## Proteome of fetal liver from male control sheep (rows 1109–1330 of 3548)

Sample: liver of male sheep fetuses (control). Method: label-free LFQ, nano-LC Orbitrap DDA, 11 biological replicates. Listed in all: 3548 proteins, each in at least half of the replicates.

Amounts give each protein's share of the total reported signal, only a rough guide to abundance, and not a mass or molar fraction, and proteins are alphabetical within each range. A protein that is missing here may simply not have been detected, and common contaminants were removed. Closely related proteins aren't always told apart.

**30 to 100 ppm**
A0A286ZT61 (Mucin-2) from Sus scrofa; A4ZYA6 (Vimentin) from Ovis aries; ACP1 (Acid phosphatase 1, soluble) from Capra hircus; ADD3 (Adducin 3) from Bos taurus; AIF1 (Allograft inflammatory factor 1) from Bos taurus; AK4 (Adenylate kinase 4, mitochondrial) from Bos taurus; AKAP13 (A-kinase anchoring protein 13) from Ovis aries; ALG2 (ALG2, alpha-1,3/1,6-mannosyltransferase) from Ovis aries; AMBP (Alpha-1-microglobulin/bikunin precursor) from Ovis aries; ANP32B (Uncharacterized protein) from Sus scrofa; ANXA11 (Annexin) from Ovis aries; ANXA3 (Annexin) from Ovis aries.
AP1G1 (Adaptor related protein complex 1 gamma 1 subunit) from Sus scrofa; API5 (Apoptosis inhibitor 5) from Equus caballus; APMAP (Adipocyte plasma membrane associated protein) from Ovis aries; ARF4 (ADP-ribosylation factor 4) from Bos taurus; ARHGAP1 (Rho GTPase activating protein 1) from Bos taurus; ARL8B (ADP-ribosylation factor-like protein 8B) from Bos taurus; ARPC3 (Actin-related protein 2/3 complex subunit 3) from Sus scrofa; ASRGL1 (Asparaginase like 1) from Ovis aries; ATP5F1D (ATP synthase F(1) complex subunit delta, mitochondrial) from Bos taurus; ATP6V1A (V-type proton ATPase catalytic subunit A) from Bos taurus; ATXN10 (Ataxin 10) from Ovis aries; BSG (Basigin) from Bos taurus.
BTF3 (Transcription factor BTF3) from Bos taurus; BUB3 (Mitotic checkpoint protein BUB3) from Bos taurus; C14orf166 (RNA transcription, translation and transport factor protein) from Sus scrofa; C2 (Uncharacterized protein) from Ovis aries; C3orf58 (Chromosome 3 open reading frame 58) from Bos taurus; CAB39 (Calcium-binding protein 39) from Bos taurus; CALU (Calumenin) from Sus scrofa; CAPNS1 (Calpain small subunit 1) from Sus scrofa; CARS (Cysteinyl-tRNA synthetase) from Ovis aries; CASP6 (Caspase 6) from Ovis aries; CCAR2 (Cell cycle and apoptosis regulator 2) from Ovis aries; CDC42 (Cell division control protein 42 homolog) from Bos taurus.
CDV3 (Uncharacterized protein) from Bos taurus; CMBL (Carboxymethylenebutenolidase homolog) from Bos taurus; COBLL1 (Cordon-bleu WH2 repeat protein like 1) from Ovis aries; COL1A1 (Collagen type I alpha 1 chain) from Ovis aries; COPS6 (COP9 signalosome complex subunit 6) from Bos taurus; COPZ1 (Coatomer subunit zeta-1) from Bos taurus; CORO1C (Coronin) from Bos taurus; COTL1 (Coactosin-like protein) from Bos taurus; CREG1 (Cellular repressor of E1A stimulated genes 1) from Ovis aries; CTSC (Cathepsin C) from Ovis aries; DHX15 (Uncharacterized protein) from Sus scrofa; DNAJA2 (DnaJ homolog subfamily A member 2) from Bos taurus.
DNM1L (Dynamin-1-like protein) from Bos taurus; E2FB11 (Mannose C-type lectin receptor) from Ovis aries; ECHDC3 (Enoyl-CoA hydratase domain containing 3) from Ovis aries; EIF3E (Eukaryotic translation initiation factor 3 subunit E) from Bos taurus; EIF3K (Eukaryotic translation initiation factor 3 subunit K) from Bos taurus; EIF4A3 (Eukaryotic initiation factor 4A-III) from Bos taurus; EIF4H (Eukaryotic translation initiation factor 4H) from Bos taurus; ENOPH1 (Enolase-phosphatase 1) from Ovis aries; ENOSF1 (Enolase superfamily member 1) from Ovis aries; ENPP1 (Ectonucleotide pyrophosphatase/phosphodiesterase 1) from Ovis aries; ENTPD5 (Ectonucleoside triphosphate diphosphohydrolase 5) from Sus scrofa; ETF1 (Eukaryotic peptide chain release factor subunit 1) from Bos taurus.
EZR (Ezrin) from Bos taurus; FAH (Fumarylacetoacetase) from Bos taurus; FAM120A (Family with sequence similarity 120A) from Ovis aries; FARSA (Phenylalanyl-tRNA synthetase alpha subunit) from Ovis aries; FARSB (FARSB protein) from Bos taurus; FASN (Fatty acid synthase) from Capra hircus; FAU (Small ribosomal subunit protein eS30) from Bos taurus; FGA (Fibrinogen alpha chain) from Bos taurus; FGB (Fibrinogen beta chain) from Equus caballus; FLNA (Uncharacterized protein) from Bos taurus; FN1 (Fibronectin) from Equus caballus; FOXRED1 (FAD dependent oxidoreductase domain containing 1) from Ovis aries.
FSCN1 (Fascin) from Bos taurus; FUBP1 (Far upstream element binding protein 1) from Equus caballus; G3MZ57 (Uncharacterized protein) from Bos taurus; G6PD (Glucose-6-phosphate 1-dehydrogenase) from Ovis aries; GCDH (Glutaryl-CoA dehydrogenase, mitochondrial) from Sus scrofa; GET3 (ATPase GET3) from Bos taurus; GLG1 (Golgi glycoprotein 1) from Sus scrofa; GMPPB (Mannose-1-phosphate guanylyltransferase catalytic subunit beta) from Bos taurus; GMPR (GMP reductase) from Bos taurus; GMPR2 (GMP reductase 2) from Bos taurus; GNAS (GNAS complex locus) from Ovis aries; GNL1 (Guanine nucleotide binding protein-like 1) from Sus scrofa.
GPS1 (G protein pathway suppressor 1) from Sus scrofa; GSR (Glutathione-disulfide reductase) from Equus caballus; GSTT1 (Glutathione S-transferase theta-1) from Bos taurus; GYS2 (Glycogen [starch] synthase) from Ovis aries; HDAC1 (Histone deacetylase 1) from Bos taurus; HDLBP (High density lipoprotein binding protein) from Bos taurus; HEXA (Beta-hexosaminidase subunit alpha) from Bos taurus; HMGCL (3-hydroxymethyl-3-methylglutaryl-CoA lyase) from Ovis aries; HMGCS2 (3-hydroxy-3-methylglutaryl coenzyme A synthase) from Capra hircus; HMOX1 (Heme oxygenase 1) from Capra hircus; HRMT1L2 (HMT1 hnRNP methyltransferase-like 2 isoform 3) from Bos taurus; HUWE1 (HECT, UBA and WWE domain containing 1, E3 ubiquitin protein ligase) from Sus scrofa.
HVCN1 (Hydrogen voltage gated channel 1) from Sus scrofa; IAH1 (Isoamyl acetate-hydrolyzing esterase 1 homolog) from Bos taurus; IARS2 (Isoleucyl-tRNA synthetase 2, mitochondrial) from Ovis aries; IFIT5 (Interferon induced protein with tetratricopeptide repeats 5) from Ovis aries; ISOC1 (Isochorismatase domain-containing protein 1) from Bos taurus; KIAA0368 from Ovis aries; LACTB2 (Endoribonuclease LACTB2) from Bos taurus; LARP1 (La ribonucleoprotein domain family member 1) from Bos taurus; LBR (Lamin B receptor) from Ovis aries; LOC101105810 (Uncharacterized protein) from Ovis aries; LOC101107401 (Uncharacterized protein) from Ovis aries; LOC101108092 (Uncharacterized protein) from Ovis aries.
LOC101108949 (Uncharacterized protein) from Ovis aries; LOC101109035 (5-hydroxyisourate hydrolase) from Ovis aries; LOC101122788 (UDP-glucuronosyltransferase) from Ovis aries; LPP (LIM domain containing preferred translocation partner in lipoma) from Bos taurus; LTF (Lactotransferrin) from Ovis aries; LTN1 (Listerin E3 ubiquitin protein ligase 1) from Ovis aries; LYPLA2 (Lysophospholipase II) from Bos taurus; MACROD1 (ADP-ribose glycohydrolase MACROD1) from Bos taurus; MAGOH/MAGOHB (Protein mago nashi homolog) from Bos taurus; MAN2A1 (Alpha-mannosidase) from Ovis aries; MAPRE1 (Microtubule-associated protein RP/EB family member 1) from Bos taurus; MCCC1 (Methylcrotonoyl-CoA carboxylase 1) from Ovis aries.
MCFD2 (Multiple coagulation factor deficiency 2) from Bos taurus; MESD (LRP chaperone MESD) from Bos taurus; MGST1 (Microsomal glutathione S-transferase 1) from Ovis aries; MPO (Myeloperoxidase) from Ovis aries; MPST (Mercaptopyruvate sulfurtransferase) from Sus scrofa; MTF2 (Metal response element binding transcription factor 2) from Sus scrofa; MYH11 (Myosin heavy chain 11) from Ovis aries; NADSYN1 (Glutamine-dependent NAD(+) synthetase) from Ovis aries; NAGA (N-acetylgalactosaminidase alpha) from Ovis aries; NAXE (NAD(P)H-hydrate epimerase) from Bos taurus; NDUFA12 (NADH dehydrogenase [ubiquinone] 1 alpha subcomplex subunit 12) from Bos taurus; NDUFA6 (NADH dehydrogenase [ubiquinone] 1 alpha subcomplex subunit 6) from Bos taurus.
NDUFB8 (NADH dehydrogenase [ubiquinone] 1 beta subcomplex subunit 8, mitochondrial) from Bos taurus; NDUFB9 (NADH:ubiquinone oxidoreductase subunit B9) from Ovis aries; NDUFS5 (NADH:ubiquinone oxidoreductase subunit S5) from Ovis aries; NDUFS8 (NADH dehydrogenase [ubiquinone] iron-sulfur protein 8, mitochondrial) from Bos taurus; NDUFV2 (NADH dehydrogenase [ubiquinone] flavoprotein 2, mitochondrial) from Bos taurus; NMNAT1 (Nicotinamide-nucleotide adenylyltransferase) from Ovis aries; NMRAL1 (NmrA-like family domain-containing protein 1) from Bos taurus; NOP56 (NOP56 ribonucleoprotein) from Ovis aries; NOP58 (NOP58 ribonucleoprotein) from Bos taurus; NUDT12 (NAD-capped RNA hydrolase NUDT12) from Bos taurus; NUP155 (Nucleoporin 155) from Bos taurus; ovar-MHCI-D3 (MHC class I antigen) from Ovis aries.
P00974 (Pancreatic trypsin inhibitor) from Bos taurus; P02554 (Tubulin beta chain) from Sus scrofa; P52898 (Dihydrodiol dehydrogenase 3) from Bos taurus; PDCD6IP (Programmed cell death 6 interacting protein) from Ovis aries; PDIA3 (Protein disulfide-isomerase) from Sus scrofa; PDLIM5 (PDZ and LIM domain 5) from Ovis aries; PDXDC1 (Pyridoxal dependent decarboxylase domain containing 1) from Ovis aries; PFAS (Phosphoribosylformylglycinamidine synthase) from Bos taurus; PGRMC2 (Uncharacterized protein) from Sus scrofa; PHPT1 (14 kDa phosphohistidine phosphatase) from Bos taurus; PITPNB (Phosphatidylinositol transfer protein beta isoform) from Bos taurus; PM20D2 (Peptidase M20 domain containing 2) from Ovis aries.
PPA1 (Pyrophosphatase (inorganic) 1) from Ovis aries; PRAM1 (PML-RARA regulated adaptor molecule 1) from Bos taurus; PREP (Prolyl endopeptidase) from Ovis aries; PRRC1 (Proline rich coiled-coil 1) from Sus scrofa; PSMB4 (Proteasome subunit beta type-4) from Bos taurus; PSMB5 (Proteasome subunit beta type-5) from Bos taurus; PUF60 (Poly(U) binding splicing factor 60) from Sus scrofa; PYCR1 (Pyrroline-5-carboxylate reductase) from Ovis aries; Q9XSM2 (Tryptase-2) from Ovis aries; RAB14 (Ras-related protein Rab-14) from Sus scrofa; RAB6A (Uncharacterized protein) from Bos taurus; RALY (RALY heterogeneous nuclear ribonucleoprotein) from Ovis aries.
RANBP2 (RAN binding protein 2) from Ovis aries; RAP2C (Ras-related protein Rap-2c) from Bos taurus; RBM14 (RNA-binding protein 14) from Bos taurus; RBM3 (RNA-binding protein 3) from Capra hircus; RHOA (Transforming protein RhoA) from Bos taurus; RRBP1 (Uncharacterized protein) from Sus scrofa; SAE1 (SUMO-activating enzyme subunit 1) from Bos taurus; SAMHD1 (SAM and HD domain containing deoxynucleoside triphosphate triphosphohydrolase 1) from Ovis aries; SCFD1 (Sec1 family domain containing 1) from Ovis aries; SEC23B (Sec23 homolog B, coat complex II component) from Ovis aries; SEC24C (SEC24 homolog C, COPII coat complex component) from Bos taurus; SEPHS1 (Selenide, water dikinase 1) from Bos taurus.
SEPT9 (Septin 9) from Ovis aries; SF3A3 (Splicing factor 3a subunit 3) from Bos taurus; SHMT2 (Serine hydroxymethyltransferase 2) from Sus scrofa; SI (Sucrase-isomaltase) from Equus caballus; SIAE (Uncharacterized protein) from Bos taurus; SIRT3 (NAD-dependent protein deacetylase) from Ovis aries; SIRT5 (NAD-dependent protein deacylase sirtuin-5, mitochondrial) from Bos taurus; SLC25A1 (Solute carrier family 25 member 1) from Equus caballus; SLC25A11 (Mitochondrial 2-oxoglutarate/malate carrier protein) from Ovis aries; SLC25A15 (Uncharacterized protein) from Ovis aries; SLC25A20 (Mitochondrial carnitine/acylcarnitine carrier protein) from Bos taurus; SLC25A5 (ADP/ATP translocase 2-like protein) from Equus caballus.
SLC9A3R1 (Na(+)/H(+) exchange regulatory cofactor NHE-RF) from Ovis aries; SNRPE (Small nuclear ribonucleoprotein E) from Bos taurus; SPTAN1 (Spectrin alpha, non-erythrocytic 1) from Ovis aries; SRP68 (Signal recognition particle subunit SRP68) from Ovis aries; SRPRA (SRP receptor alpha subunit) from Ovis aries; ST6GAL1 (Beta-galactosamide alpha-2,6-sialyltranferase 1) from Capra hircus; STOM (Stomatin) from Sus scrofa; STT3A (Dolichyl-diphosphooligosaccharide--protein glycosyltransferase subunit STT3A) from Bos taurus; SUCLA2 (Succinate--CoA ligase [ADP-forming] subunit beta, mitochondrial) from Bos taurus; SURF4 (Surfeit locus protein 4) from Bos taurus; TARDBP (TAR DNA binding protein) from Bos taurus; TAT (Tyrosine aminotransferase) from Ovis aries.
TBCA (Tubulin-specific chaperone A) from Bos taurus; TOP2A (DNA topoisomerase 2) from Ovis aries; TPK1 (Thiamine pyrophosphokinase) from Ovis aries; TRIM28 (Tripartite motif containing 28) from Ovis aries; TUBB1 (Tubulin beta chain) from Ovis aries; TUBG1 (Tubulin gamma-1 chain) from Bos taurus; TXNL1 (Uncharacterized protein) from Sus scrofa; TXNRD1 (Thioredoxin reductase 1) from Ovis aries; UAP1 (UDP-N-acteylglucosamine pyrophosphorylase 1) from Bos taurus; UBE2I (Ubiquitin conjugating enzyme E2 I) from Sus scrofa; UBR4 (Ubiquitin protein ligase E3 component n-recognin 4) from Ovis aries; UPF1 (UPF1, RNA helicase and ATPase) from Equus caballus.
USP9X (Ubiquitin specific peptidase 9, X-linked) from Bos taurus; VPS26A (Vacuolar protein sorting-associated protein 26A) from Bos taurus; W5P6S5 (Nicotinate-nucleotide pyrophosphorylase [carboxylating]) from Ovis aries; W5PVY6 (Uncharacterized protein) from Ovis aries; W5PYR3 (Uncharacterized protein) from Ovis aries; YLPM1 (YLP motif containing 1) from Ovis aries.